## peptidyl-tRNA hydrolase (PF3D7_0407200), Plasmodium falciparum

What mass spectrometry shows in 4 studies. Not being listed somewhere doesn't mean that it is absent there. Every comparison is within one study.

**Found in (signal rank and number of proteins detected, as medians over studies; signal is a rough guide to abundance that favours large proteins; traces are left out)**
- cultured cells: no. 1000 of 3800 (2 studies, 650 to 1400)
- cultured cells (Plasmodium falciparum with Homo sapiens): no. 910 of 2500 (1 study)
- asexual blood stage (Plasmodium falciparum with Homo sapiens): no. 1900 of 5900 (1 study)
- gametocytes: no. 2300 of 4300 (1 study)

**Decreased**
- Plasmodium falciparum IGP2 gametocytes in cultured human red blood cells; DPL deletion vs wild type, day 9: 1.5× (n=4)